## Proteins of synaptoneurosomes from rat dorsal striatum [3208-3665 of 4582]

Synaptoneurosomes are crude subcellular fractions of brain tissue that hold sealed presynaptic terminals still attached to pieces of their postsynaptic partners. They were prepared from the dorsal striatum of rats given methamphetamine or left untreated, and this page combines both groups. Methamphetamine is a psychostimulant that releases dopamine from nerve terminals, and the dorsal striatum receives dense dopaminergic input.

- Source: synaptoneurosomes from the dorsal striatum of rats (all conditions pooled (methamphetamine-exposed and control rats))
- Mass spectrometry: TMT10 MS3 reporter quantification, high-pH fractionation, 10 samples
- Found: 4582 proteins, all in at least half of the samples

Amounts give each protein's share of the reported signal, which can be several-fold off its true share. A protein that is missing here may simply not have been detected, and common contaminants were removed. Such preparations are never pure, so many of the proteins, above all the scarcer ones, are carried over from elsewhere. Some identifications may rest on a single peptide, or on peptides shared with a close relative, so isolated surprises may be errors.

A-type potassium channel modulatory protein KCNIP2 (Kcnip2): 57 ppm; Protein phosphatase 1 regulatory subunit 3F (Ppp1r3f): 57 ppm; NmrA-like family domain-containing protein 1 (Nmral1): 57 ppm; Homer protein homolog 2 (Homer2): 57 ppm; Sorting nexin-3 (Snx3): 57 ppm; Eukaryotic translation initiation factor 4 gamma, 3 (Eif4g3): 57 ppm; Ribosomal protein S6 kinase (Rps6ka3): 57 ppm; Prolyl 4-hydroxylase, transmembrane (P4htm): 57 ppm.
Calmodulin-regulated spectrin-associated protein 1 (Camsap1): 57 ppm; Rho/Rac guanine nucleotide exchange factor 18 (Arhgef18): 57 ppm; Lanosterol 14-alpha demethylase (Cyp51a1): 57 ppm; Phosphoinositide phospholipase C (Plch2): 57 ppm; Transmembrane anterior posterior transformation 1 (Tapt1): 57 ppm; Intraflagellar transport protein 56 (Ift56): 57 ppm; NFKB inhibitor interacting Ras-like 1 (Nkiras1): 57 ppm; Sodium-dependent serotonin transporter (Slc6a4): 57 ppm.
Cadherin 18 (Cdh18): 57 ppm; Tetraspanin (Tspan6): 57 ppm; UBX domain-containing protein 1 (Ubxn1): 57 ppm; Gamma-aminobutyric acid receptor subunit beta-1 (Gabrb1): 57 ppm; S-phase cyclin A-associated protein in the ER (Scaper): 57 ppm; Mannosidase beta like (Manbal): 57 ppm; Mitochondrial fission factor (Mff): 57 ppm; N-chimaerin (Chn1): 56 ppm.
Secretogranin-2 (Scg2): 56 ppm; DNA repair nuclease/redox regulator APEX1 (Apex1): 56 ppm; Coatomer subunit gamma-2 (Copg2): 56 ppm; RAN GTPase activating protein 1 (Rangap1): 56 ppm; Atlastin GTPase 2 (Atl2): 56 ppm; Dishevelled associated activator of morphogenesis 2 (Daam2): 56 ppm; Ubiquinone biosynthesis monooxygenase COQ6, mitochondrial (Coq6): 56 ppm; Translin-associated protein X (Tsnax): 56 ppm.
BRISC and BRCA1-A complex member 1 (Babam1): 56 ppm; Sec1 family domain-containing protein 1 (Scfd1): 56 ppm; E3 ubiquitin-protein ligase HACE1 (Hace1): 56 ppm; Uncharacterized protein (Wdr13): 56 ppm; Sorting nexin 9 (Snx9): 56 ppm; ATP-dependent RNA helicase SUPV3L1, mitochondrial (Supv3l1): 56 ppm; Methylosome protein WDR77 (Wdr77): 56 ppm; Alkyldihydroxyacetonephosphate synthase, peroxisomal (Agps): 56 ppm.
Golgin B1 (Golgb1): 56 ppm; Ragulator complex protein LAMTOR5 (Lamtor5): 56 ppm; GDNF family receptor alpha-2 (Gfra2): 56 ppm; Catechol O-methyltransferase (Comt): 56 ppm; E3 ubiquitin-protein ligase (Ubr1): 56 ppm; 5'-nucleotidase (Nt5e): 56 ppm; Transmembrane protein 132B (Tmem132b): 56 ppm; 5-taurinomethyluridine-[tRNA] synthase subunit GTPB3, mitochondrial (Gtpbp3): 56 ppm.
Phytanoyl-CoA dioxygenase, peroxisomal (Phyh): 55 ppm; Transmembrane protein with EGF-like and two follistatin-like domains 2 (Tmeff2): 55 ppm; Potassium voltage-gated channel subfamily A member 3 (Kcna3): 55 ppm; Sialate O-acetylesterase (Siae): 55 ppm; Multiple PDZ domain protein (Mpdz): 55 ppm; WD repeat-containing protein 91 (Wdr91): 55 ppm; Synergin gamma (Synrg): 55 ppm; Ro60, Y RNA binding protein (Ro60): 55 ppm.
leucine--tRNA ligase (Lars2): 55 ppm; Calumenin (Calu): 55 ppm; 2-oxoadipate dehydrogenase complex component E1 (Dhtkd1): 55 ppm; Activin receptor type-1 (Acvr1): 55 ppm; TNF receptor-associated factor (Traf3): 55 ppm; Sec1 family domain containing 2 (Scfd2): 55 ppm; PNKD metallo-beta-lactamase domain containing (Pnkd): 55 ppm; Peroxisomal biogenesis factor 3 (Pex3): 55 ppm.
Mitoguardin 2 (Miga2): 55 ppm; Choline-phosphate cytidylyltransferase B (Pcyt1b): 55 ppm; RAN binding protein 3 (Ranbp3): 55 ppm; 3-oxoacyl-[acyl-carrier-protein] reductase (Cbr4): 55 ppm; Mitochondrial ribosomal protein S22 (Mrps22): 55 ppm; Spermatogenesis-defective protein 39 homolog (Vipas39): 55 ppm; Uncharacterized protein (Cmc4): 55 ppm; Integrin beta-1 (Itgb1): 55 ppm.
Alkaline phosphatase, tissue-nonspecific isozyme (Alpl): 55 ppm; Four and a half LIM domains protein 2 (Fhl2): 55 ppm; TBC1 domain family, member 15 (Tbc1d15): 55 ppm; Protein phosphatase 1 regulatory subunit 14A (Ppp1r14a): 55 ppm; Carbonic anhydrase 4 (Ca4): 55 ppm; Transmembrane protein 160 (Tmem160): 55 ppm; NACHT and WD repeat domain containing 2 (Nwd2): 55 ppm; CDP-diacylglycerol--glycerol-3-phosphate 3-phosphatidyltransferase (Pgs1): 55 ppm.
Phosphatidylinositol 3-kinase regulatory subunit beta (Pik3r2): 55 ppm; Ubiquitin conjugation factor E4 (Ube4b): 54 ppm; Peflin (Pef1): 54 ppm; Golgi membrane protein 2 (Golm2): 54 ppm; Dynein light chain Tctex-type 3 (Dynlt3): 54 ppm; RasGEF domain family, member 1A (Rasgef1a): 54 ppm; Ubiquitin-conjugating enzyme E2O (Ube2o): 54 ppm; Leucine rich repeat and Ig domain containing 2 (Lingo2): 54 ppm.
Phosphatidylinositol-specific phospholipase C, X domain containing 3 (Plcxd3): 54 ppm; Semaphorin 4A (Sema4a): 54 ppm; LYR motif-containing protein 9 (Lyrm9): 54 ppm; Solute carrier family 25 (mitochondrial carrier, brain), member 14 (Slc25a14): 54 ppm; Pyrroline-5-carboxylate reductase 3 (Pycr3): 54 ppm; Poly(rC) binding protein 2 (Pcbp2): 54 ppm; Mitochondrial ribosomal protein S2 (Mrps2): 54 ppm; Large ribosomal subunit protein mL49 (Mrpl49): 54 ppm.
CUB and Sushi multiple domains 2 (Csmd2): 54 ppm; Stum, mechanosensory transduction mediator homolog (Stum): 54 ppm; HECT-type E3 ubiquitin transferase (Nedd4l): 54 ppm; Family with sequence similarity 114, member A2 (Fam114a2): 54 ppm; Golgi reassembly-stacking protein 2 (Gorasp2): 54 ppm; Eukaryotic translation initiation factor 3 subunit G (Eif3g): 54 ppm; Angel homolog 2 (Angel2): 54 ppm; Bcl-2-like protein 1 (Bcl2l1): 53 ppm.
Amyloid beta precursor like protein 2 (Aplp2): 53 ppm; TatD DNase domain containing 1 (Tatdn1): 53 ppm; Ras association (RalGDS/AF-6) and pleckstrin homology domains 1 (Raph1): 53 ppm; 5-oxoprolinase (Oplah): 53 ppm; Acyl-CoA thioesterase 3 (Acot3): 53 ppm; Signal transducer and activator of transcription (Stat2): 53 ppm; AMP deaminase 3 (Ampd3): 53 ppm; Large ribosomal subunit protein eL28 (AABR07016623.1): 53 ppm.
Transmembrane protein 94 (Tmem94): 53 ppm; Vacuolar protein sorting-associated protein 33A (Vps33a): 53 ppm; COP9 signalosome subunit 5 (Cops5): 53 ppm; RNA helicase (Ddx3x): 53 ppm; Transcription termination factor 2, mitochondrial (Mterf2): 53 ppm; Peroxisomal biogenesis factor 10 (Pex10): 53 ppm; Mitoguardin 1 (Miga1): 53 ppm; Sorting nexin-16 (Snx16): 53 ppm.
Ribosomal protein S6 kinase alpha-1 (Rps6ka1): 53 ppm; Heterogeneous nuclear ribonucleoprotein D0 (Hnrnpd): 53 ppm; Store-operated calcium entry-associated regulatory factor (Saraf): 53 ppm; Protein OS-9 (Os9): 53 ppm; Consortin, connexin sorting protein (Cnst): 53 ppm; SEC14 and spectrin domain containing 1 (Sestd1): 53 ppm; Histone H2A (H2az2): 53 ppm; LIM and calponin homology domains 1 (Limch1): 53 ppm.
ATP-binding cassette sub-family F member 3 (Abcf3): 53 ppm; Volume-regulated anion channel subunit LRRC8A (Lrrc8a): 53 ppm; Cysteine protease ATG4B (Atg4b): 53 ppm; Sorting nexin 14 (Snx14): 53 ppm; Solute carrier family 2, facilitated glucose transporter member 8 (Slc2a8): 53 ppm; Mothers against decapentaplegic homolog 2 (Smad2): 53 ppm; Carbonic anhydrase 14 (Car14): 53 ppm; Microtubule-associated protein 1 light chain 3 alpha (Map1lc3a): 53 ppm.
RalA-binding protein 1 (Ralbp1): 53 ppm; Mitochondrial intermediate peptidase (Mipep): 53 ppm; DM1 locus, WD repeat containing (Dmwd): 52 ppm; Glutaredoxin-like protein (LOC100174910): 52 ppm; Cleavage stimulation factor, 3' pre-RNA subunit 2 (Cstf2): 52 ppm; Signal recognition particle subunit SRP72 (Srp72): 52 ppm; Exocyst complex component 6 (Exoc6): 52 ppm; Intersectin 2 (Itsn2): 52 ppm.
ADP-ribosylation factor GTPase-activating protein 3 (Arfgap3): 52 ppm; Large neutral amino acids transporter small subunit 1 (Slc7a5): 52 ppm; ubiquitinyl hydrolase 1 (Otud7b): 52 ppm; Tetraspanin (Tspan9): 52 ppm; Thrombospondin type 1 domain containing 7A (Thsd7a): 52 ppm; Opioid growth factor receptor (Ogfr): 52 ppm; Motile sperm domain-containing protein 1 (Mospd1): 52 ppm; Ubiquitin-conjugating enzyme E2 Z (Ube2z): 52 ppm.
SPARC/osteonectin, cwcv and kazal like domains proteoglycan 2 (Spock2): 52 ppm; Rab effector MyRIP (Myrip): 52 ppm; Voltage-dependent calcium channel gamma-8 subunit (Cacng8): 52 ppm; Diaphanous-related formin 2 (Diaph2): 52 ppm; Clavesin-1 (Clvs1): 52 ppm; Regulator of microtubule dynamics protein 1 (Rmdn1): 52 ppm; Syntaxin-6 (Stx6): 52 ppm; Gasdermin D (Gsdmd): 52 ppm.
Tumor suppressor 2, mitochondrial calcium regulator (Tusc2): 52 ppm; ERI1 exoribonuclease family member 3 (Eri3): 52 ppm; Protein kinase C zeta type (Prkcz): 51 ppm; Ubiquitin carboxyl-terminal hydrolase 12 (Usp12): 51 ppm; CCA tRNA nucleotidyltransferase 1, mitochondrial-like (LOC100911093): 51 ppm; Large ribosomal subunit protein uL2m (Mrpl2): 51 ppm; Solute carrier family 5 member 3 (Slc5a3): 51 ppm; Heat shock 70 kDa protein 13 (Hspa13): 51 ppm.
tryptophan--tRNA ligase (Wars2): 51 ppm; Leucine-rich repeat transmembrane neuronal protein 4 (Lrrtm4): 51 ppm; 5-hydroxymethyl-dUMP N-hydrolase (Dnph1): 51 ppm; Beta-secretase 1 (Bace1): 51 ppm; Src homology 2 domain containing F (Shf): 51 ppm; Anoctamin (Ano3): 51 ppm; Short/branched chain specific acyl-CoA dehydrogenase, mitochondrial (Acadsb): 51 ppm; Ubiquitin-associated protein 1 (Ubap1): 51 ppm.
TP53 induced glycolysis regulatory phosphatase (Tigar): 51 ppm; FMR1 autosomal homolog 2 (Fxr2): 51 ppm; Fatty acyl-CoA reductase 1 (Far1): 51 ppm; Host cell factor 1 (Hcfc1): 51 ppm; Leucine rich repeat containing 40 (Lrrc40): 51 ppm; ADAM metallopeptidase domain 9 (Adam9): 51 ppm; Alpha-tubulin N-acetyltransferase 1 (Atat1): 51 ppm; BCAS3, microtubule associated cell migration factor (Bcas3): 50 ppm.
Complex III subunit 9 (Uqcr10): 50 ppm; Enhancer of mRNA-decapping protein 3 (Edc3): 50 ppm; Epidermal growth factor receptor kinase substrate 8 (Eps8): 50 ppm; Ly6/neurotoxin 1 (Lynx1): 50 ppm; Haloacid dehalogenase like hydrolase domain containing 5 (Hdhd5): 50 ppm; RuvB-like helicase (Ruvbl2): 50 ppm; Similar to RIKEN cDNA 2310022B05 (C19h1orf198): 50 ppm; Insulin-degrading enzyme (Ide): 50 ppm.
CCZ1 homolog B, vacuolar protein trafficking and biogenesis associated (Ccz1): 50 ppm; Phenylalanine--tRNA ligase alpha subunit (Farsa): 50 ppm; Epidermal growth factor receptor pathway substrate 15 (Eps15): 50 ppm; Lysophosphatidic acid receptor 1 (Lpar1): 50 ppm; Phosphorylase b kinase regulatory subunit alpha, skeletal muscle isoform (Phka1): 50 ppm; Utrophin (Utrn): 50 ppm; Tropomyosin alpha-4 chain (Tpm4): 50 ppm; ATP-sensitive inward rectifier potassium channel 10 (Kcnj10): 50 ppm.
Endoplasmic reticulum-Golgi intermediate compartment protein (Ergic2): 50 ppm; Na(+)/H(+) exchange regulatory cofactor NHE-RF2 (Nherf2): 50 ppm; Slit homolog 3 protein (Slit3): 50 ppm; Potassium voltage-gated channel subfamily B member 1 (Kcnb1): 50 ppm; Vesicular glutamate transporter 3 (Slc17a8): 50 ppm; Gamma-glutamyl cyclotransferase (Ggct): 50 ppm; Ras-related protein Rab-34 (Rab34): 50 ppm; COMM domain containing 9 (Commd9): 50 ppm.
BRO1 domain-containing protein BROX (Brox): 50 ppm; Ninjurin-2 (Ninj2): 50 ppm; Tectonin beta-propeller repeat-containing protein 1 (Tecpr1): 49 ppm; Spermidine/spermine N1-acetyltransferase family member 2 (Sat2): 49 ppm; Protein spinster homolog 1 (Spns1): 49 ppm; YTH domain-containing family protein (Ythdf3): 49 ppm; threonine--tRNA ligase (Tars3): 49 ppm; Kinesin heavy chain isoform 5A (Kif5a): 49 ppm.
Eukaryotic translation initiation factor 3 subunit C (Eif3c): 49 ppm; arginine--tRNA ligase (Rars2): 49 ppm; RAB GTPase activating protein 1-like (Rabgap1l): 49 ppm; Threonine synthase-like 2 (Thnsl2): 49 ppm; Stromal interaction molecule 1 (Stim1): 49 ppm; Protein pelota homolog (Pelo): 49 ppm; A-kinase anchor protein 6 (Akap6): 49 ppm; leucine--tRNA ligase (Lars1): 49 ppm.
Nucleophosmin (Npm1): 49 ppm; Potassium/sodium hyperpolarization-activated cyclic nucleotide-gated channel 2 (Hcn2): 49 ppm; HECT-type E3 ubiquitin transferase (Wwp1): 49 ppm; Polypyrimidine tract-binding protein 1 (Ptbp1): 49 ppm; Sphingolipid delta(4)-desaturase DES1 (Degs1): 49 ppm; AHNAK nucleoprotein (Ahnak): 49 ppm; Armadillo repeat-containing protein 1 (Armc1): 49 ppm; AP complex subunit sigma (Ap1s2): 49 ppm.
General transcription factor II-I (Gtf2i): 49 ppm; protein-tyrosine-phosphatase (Ptprt): 49 ppm; Golgin subfamily A member 2 (Golga2): 49 ppm; Protein LYRIC (Mtdh): 49 ppm; VPS26 endosomal protein sorting factor C (Vps26c): 49 ppm; Surfeit locus protein 1 (Surf1): 49 ppm; Huntingtin interacting protein 1 (Hip1): 48 ppm; Testis expressed 264 (Tex264): 48 ppm.
ubiquitinyl hydrolase 1 (Usp8): 48 ppm; Actin-histidine N-methyltransferase (Setd3): 48 ppm; Long-chain-fatty-acid--CoA ligase 4 (Acsl4): 48 ppm; ADP-ribosylserine hydrolase (Adprs): 48 ppm; ATP-binding cassette sub-family F member 1 (Abcf1): 48 ppm; Phosphomannomutase (Pmm1): 48 ppm; Unconventional myosin-Ie (Myo1e): 48 ppm; SH3 domain-binding glutamic acid-rich-like protein (Sh3bgrl2): 48 ppm.
Renin receptor (Atp6ap2): 48 ppm; ADP-ribosylhydrolase ARH1 (Adprh): 48 ppm; Protein XRP2 (Rp2): 48 ppm; RNA-binding motif protein, X chromosome (Rbmx): 48 ppm; Caspase-3 (Casp3): 48 ppm; Transmembrane 7 superfamily member 2 (Tm7sf2): 48 ppm; Family with sequence similarity 83, member H (Fam83h): 48 ppm; Dehydrogenase/reductase SDR family member 7B (Dhrs7b): 48 ppm.
Short-chain specific acyl-CoA dehydrogenase, mitochondrial (Acads): 48 ppm; Leucine rich repeat containing 75A (Lrrc75a): 48 ppm; ATP binding cassette subfamily E member 1 (Abce1): 48 ppm; Pannexin-1 (Panx1): 48 ppm; Gamma-aminobutyric acid receptor subunit alpha-4 (Gabra4): 48 ppm; Oxysterol-binding protein (Osbpl8): 48 ppm; Astrotactin 2 (Astn2): 48 ppm; Attractin like 1 (Atrnl1): 48 ppm.
Carboxypeptidase (Ctsa): 48 ppm; E3 UFM1-protein ligase 1 (Ufl1): 48 ppm; Potassium voltage-gated channel subfamily KQT member 3 (Kcnq3): 47 ppm; Small ribosomal subunit protein uS12 (Rps23): 47 ppm; Proteasome activator complex subunit 2 (Psme2): 47 ppm; Microfibrillar-associated protein 3-like (Mfap3l): 47 ppm; BAG family molecular chaperone regulator 5 (Bag5): 47 ppm; Microtubule associated scaffold protein 2 (Mtus2): 47 ppm.
Small ribosomal subunit protein uS11 (Rps14): 47 ppm; AarF domain containing kinase 1 (Adck1): 47 ppm; Eukaryotic elongation factor, selenocysteine-tRNA-specific (Eefsec): 47 ppm; Mitochondrial ribosomal protein S36 (Mrps36): 47 ppm; Large ribosomal subunit protein mL40 (Mrpl40): 47 ppm; TBC1 domain family member 9B (Tbc1d9b): 47 ppm; Potassium voltage-gated channel subfamily A member 6 (Kcna6): 47 ppm; Large ribosomal subunit protein eL22 (Rpl22): 47 ppm.
GDP-L-fucose synthase (Gfus): 47 ppm; Ring finger protein 214 (Rnf214): 47 ppm; Alpha tocopherol transfer protein like (Ttpal): 47 ppm; RBR-type E3 ubiquitin transferase (Arih1): 47 ppm; RAB guanine nucleotide exchange factor 1 (Rabgef1): 47 ppm; Neuralized E3 ubiquitin protein ligase 4 (Neurl4): 47 ppm; NADH-ubiquinone oxidoreductase chain 2 (Mt-nd2): 47 ppm; WD repeat domain 11 (Wdr11): 47 ppm.
ATP synthase mitochondrial F1 complex assembly factor 2 (Atpaf2): 47 ppm; palmitoyl-protein hydrolase (Lyplal1): 47 ppm; Mitochondrial transcription rescue factor 1 (Mtres1): 47 ppm; GRB2-associated-binding protein 2 (Gab2): 47 ppm; 5'-AMP-activated protein kinase subunit beta-2 (Prkab2): 47 ppm; ST8 alpha-N-acetyl-neuraminide alpha-2,8-sialyltransferase 3 (St8sia3): 47 ppm; 1-phosphatidylinositol 4,5-bisphosphate phosphodiesterase beta-4 (Plcb4): 47 ppm; HECT and RLD domain containing E3 ubiquitin protein ligase family member 1 (Herc1): 47 ppm.
E3 ubiquitin-protein ligase Midline-1 (Mid1): 47 ppm; Steroid receptor RNA activator 1 (Sra1): 46 ppm; Vezatin (Vezt): 46 ppm; Mannose-6-phosphate isomerase (Mpi): 46 ppm; Protein kinase C and casein kinase substrate in neurons 3 (Pacsin3): 46 ppm; AHNAK nucleoprotein (ENSRNOG00000065195): 46 ppm; 1-phosphatidylinositol 4,5-bisphosphate phosphodiesterase beta-3 (Plcb3): 46 ppm; Prickle-like protein 1 (Prickle1): 46 ppm.
Rho guanine nucleotide exchange factor 28 (Arhgef28): 46 ppm; N(alpha)-acetyltransferase 15, NatA auxiliary subunit (Naa15): 46 ppm; Importin 4 (Ipo4): 46 ppm; Stathmin-2 (Stmn2): 46 ppm; Phenylalanine--tRNA ligase, mitochondrial (Fars2): 46 ppm; Rho GDP dissociation inhibitor beta (Arhgdib): 46 ppm; Ankyrin repeat domain 13D (Ankrd13d): 46 ppm; Ras suppressor protein 1 (Rsu1): 46 ppm.
CUB and Sushi multiple domains 1 (Csmd1): 46 ppm; RALBP1 associated Eps domain containing 1 (Reps1): 46 ppm; Ubiquitin-conjugating enzyme E2, J1 (Ube2j1): 46 ppm; NAD(P)H-hydrate epimerase (Naxe): 46 ppm; Mitochondrial thiamine pyrophosphate carrier (Slc25a19): 46 ppm; Oxidoreductase-like domain containing 1 (Oxld1): 46 ppm; Histone deacetylase 4 (Hdac4): 46 ppm; Slc35e3 protein (Slc35e3): 46 ppm.
Capping protein inhibiting regulator of actin dynamics (Cracd): 45 ppm; APC membrane recruitment protein 2 (Amer2): 45 ppm; Arylsulfatase A (Arsa): 45 ppm; Large ribosomal subunit protein uL1 (Rpl10a): 45 ppm; Inositol polyphosphate-5-phosphatase F (Inpp5f): 45 ppm; ATP-binding cassette sub-family B member 6 (Abcb6): 45 ppm; Mitochondrial ribosomal protein S11 (Mrps11): 45 ppm; isoleucine--tRNA ligase (Iars1): 45 ppm.
DCC-interacting protein 13-beta (Appl2): 45 ppm; Cannabinoid receptor 1 (Cnr1): 45 ppm; Ephrin type-B receptor 6 (Ephb6): 45 ppm; Ral GTPase-activating protein subunit alpha-1 (Ralgapa1): 45 ppm; Ribosomal protein S6 kinase (Rps6ka5): 45 ppm; Complement component receptor 1-like protein (Cr1l): 45 ppm; Large ribosomal subunit protein uL4 (Rpl4): 45 ppm; Potassium voltage-gated channel, Shal-related family, member 1 (Kcnd1): 45 ppm.
Integrin beta-6 (Itgb6): 45 ppm; ATP-dependent zinc metalloprotease YME1L1 (Yme1l1): 45 ppm; Sprouty-related, EVH1 domain containing 3 (Spred3): 45 ppm; DnaJ heat shock protein family (Hsp40) member B5 (Dnajb5): 45 ppm; WD repeat-containing protein 26 (Wdr26): 45 ppm; Lysophosphatidylcholine acyltransferase 4 (Lpcat4): 45 ppm; Cytochrome P450 4X1 (Cyp4x1): 45 ppm; Peptidyl-prolyl cis-trans isomerase FKBP1B (Fkbp1b): 45 ppm.
Leucyl-cystinyl aminopeptidase (Lnpep): 45 ppm; Voltage-gated potassium channel KCNC2 (Kcnc2): 45 ppm; FERM domain containing kindlin 3 (Fermt3): 45 ppm; Glutamate receptor-interacting protein 1 (Grip1): 45 ppm; Mab-21 domain containing 2 (Mb21d2): 45 ppm; Thioredoxin domain-containing protein 9 (Txndc9): 45 ppm; Sulfide quinone oxidoreductase (Sqor): 45 ppm; RBR-type E3 ubiquitin transferase (Ankib1): 45 ppm.
Glutathione S-transferase alpha-4 (Gsta4): 45 ppm; Sidekick cell adhesion molecule 2 (Sdk2): 45 ppm; Ubiquitin carboxyl-terminal hydrolase 47 (Usp47): 44 ppm; Cofilin 2 (Cfl2): 44 ppm; Complex I assembly factor TIMMDC1, mitochondrial (Timmdc1): 44 ppm; Large ribosomal subunit protein uL3m (Mrpl3): 44 ppm; Calmodulin-regulated spectrin-associated protein 2 (Camsap2): 44 ppm; F-box only protein 6 (Fbxo6): 44 ppm.
Centromere/kinetochore protein zw10 homolog (Zw10): 44 ppm; SH3 and PX domains 2A (Sh3pxd2a): 44 ppm; Single-stranded DNA-binding protein, mitochondrial (Ssbp1): 44 ppm; Prelamin-A/C (Lmna): 44 ppm; Mono-ADP ribosylhydrolase 2 (Macrod2): 44 ppm; ASPSCR1 tether for SLC2A4, UBX domain containing (Aspscr1): 44 ppm; Coiled-coil domain containing 92 (Ccdc92): 44 ppm; Methionine--tRNA ligase, mitochondrial (Mars2): 44 ppm.
Elongation factor Ts, mitochondrial (Tsfm): 44 ppm; SLIT and NTRK-like family, member 3 (Slitrk3): 44 ppm; X-ray repair cross complementing 4 (Xrcc4): 44 ppm; Putative monooxygenase p33MONOX (P33monox): 44 ppm; Protein phosphatase 4, regulatory subunit 4 (Ppp4r4): 44 ppm; ABC-type oligopeptide transporter ABCB9 (Abcb9): 44 ppm; Glutathione hydrolase 1 proenzyme (Ggt1): 44 ppm; Protein arginine N-methyltransferase 5 (Prmt5): 44 ppm.
Dysbindin domain-containing protein 1 (Dbndd1): 44 ppm; Palmitoyl thioesterase CPT1C (Cpt1c): 44 ppm; 40S ribosomal protein S7 (Rps7-ps23): 44 ppm; 3-ketoacyl-CoA thiolase A, peroxisomal (Acaa1a): 44 ppm; Lysophosphatidylglycerol acyltransferase 1 (Lpgat1): 44 ppm; L-2-hydroxyglutarate dehydrogenase (L2hgdh): 44 ppm; Phosphodiesterase (Pde8b): 43 ppm; RUN domain-containing protein 3A (Rundc3a): 43 ppm.
E3 ubiquitin-protein ligase CHIP (Stub1): 43 ppm; Ribulose-phosphate 3-epimerase (Rpe): 43 ppm; Translation initiation factor eIF2B subunit delta (Eif2b4): 43 ppm; Melanoma-associated antigen D1 (Maged1): 43 ppm; Mitochondrial poly(A) polymerase (Mtpap): 43 ppm; Presenilin-associated rhomboid-like protein, mitochondrial (Parl): 43 ppm; TBC1 domain family, member 17 (Tbc1d17): 43 ppm; Plexin-A3 (Plxna3): 43 ppm.
Dihydroxyacetone phosphate acyltransferase (Gnpat): 43 ppm; Protein phosphatase 1, regulatory subunit 13B (Ppp1r13b): 43 ppm; Immunoglobulin (CD79A) binding protein 1b (Igbp1b): 43 ppm; EGF like repeats and discoidin domains 3 (Edil3): 43 ppm; Hyaluronan and proteoglycan link protein 2 (Hapln2): 43 ppm; RNA helicase (Dhx9): 43 ppm; Seizure related 6 homolog like 2 (Sez6l2): 43 ppm; TSC22 domain family protein 1 (Tsc22d1): 43 ppm.
Nucleosome assembly protein 1-like 5 (Nap1l5): 43 ppm; Phospholipase D1 (Pld1): 43 ppm; Endonuclease (Endog): 43 ppm; Cell surface glycoprotein MUC18 (Mcam): 43 ppm; Large ribosomal subunit protein uL3 (Rpl3): 43 ppm; Ras-related protein R-Ras (Rras): 43 ppm; Trafficking protein particle complex subunit 10 (Trappc10): 43 ppm; Adenylate cyclase type 1 (Adcy1): 43 ppm.
N-alpha-acetyltransferase 25, NatB auxiliary subunit (Naa25): 43 ppm; 60 kDa heat shock protein, mitochondrial (LOC103694176): 43 ppm; GDP-mannose 4,6-dehydratase (Gmds): 43 ppm; Mitogen-activated protein kinase kinase kinase kinase 3 (Map4k3): 43 ppm; DIS3-like exonuclease 2 (Dis3l2): 42 ppm; RBR-type E3 ubiquitin transferase (Rnf31): 42 ppm; Autophagy related 2B (Atg2b): 42 ppm; Roundabout homolog 1 (Robo1): 42 ppm.
Elongator complex protein 3 (Elp3): 42 ppm; E3 ubiquitin-protein ligase RNF170 (Rnf170): 42 ppm; 5'-AMP-activated protein kinase subunit gamma-1 (Prkag1): 42 ppm; Poly(rC) binding protein 3 (Pcbp3): 42 ppm; m-AAA protease-interacting protein 1, mitochondrial (Maip1): 42 ppm; ubiquitinyl hydrolase 1 (Otud6b): 42 ppm; MICOS complex subunit (Apool): 42 ppm; Oxysterol-binding protein (Osbpl11): 42 ppm.
Metallothionein-3 (Mt3): 42 ppm; ATP synthase mitochondrial F1 complex assembly factor 1 (Atpaf1): 42 ppm; Calcipressin-1 (Rcan1): 42 ppm; TBC1 domain family member 7 (Tbc1d7): 42 ppm; Pleckstrin homology domain containing A6 (Plekha6): 42 ppm; Sodium channel protein type 3 subunit alpha (Scn3a): 42 ppm; Ninjurin-1 (Ninj1): 41 ppm; Endosome-lysosome associated apoptosis and autophagy regulator family member 2 (Elapor2): 41 ppm.
mRNA export factor (Rae1): 41 ppm; Ubiquitin carboxyl-terminal hydrolase 30 (Usp30): 41 ppm; Scribble planar cell polarity protein (Scrib): 41 ppm; DnaJ homolog subfamily C member 3 (Dnajc3): 41 ppm; Adenosylhomocysteinase-like 2 (Ahcyl2): 41 ppm; Plastin-3 (Pls3): 41 ppm; UPF0729 protein C18orf32 homolog (B1WC88): 41 ppm; Oligophrenin-1 (Ophn1): 41 ppm.
Autophagy related 16-like 1 (Atg16l1): 41 ppm; Ribosomal protein S6 kinase beta-1 (Rps6kb1): 41 ppm; Similar to F-box and leucine-rich repeat protein 18 (RGD1565987): 41 ppm; G protein-coupled receptor 89B (Gpr89b): 41 ppm; Dolichol-phosphate mannosyltransferase subunit 3 (Dpm3): 41 ppm; 2-methoxy-6-polyprenyl-1,4-benzoquinol methylase, mitochondrial (Coq5): 41 ppm; Methionine aminopeptidase 2 (Metap2): 41 ppm; WASH complex subunit 4 (Washc4): 41 ppm.
Lysosome membrane protein 2 (Scarb2): 41 ppm; Filamin-C (Flnc): 41 ppm; LYR motif-containing protein 2 (Lyrm2): 41 ppm; Mitochondrial intermembrane space import and assembly protein 40 (Chchd4): 41 ppm; Coiled-coil domain-containing protein 32 (Ccdc32): 41 ppm; Mitochondrial tRNA-specific 2-thiouridylase 1 (Trmu): 41 ppm; Vacuolar protein sorting 13 homolog D (Vps13d): 41 ppm; Signal peptide peptidase-like 2B (Sppl2b): 41 ppm.
LSM12 homolog (Lsm12): 41 ppm; High affinity choline transporter 1 (Slc5a7): 41 ppm.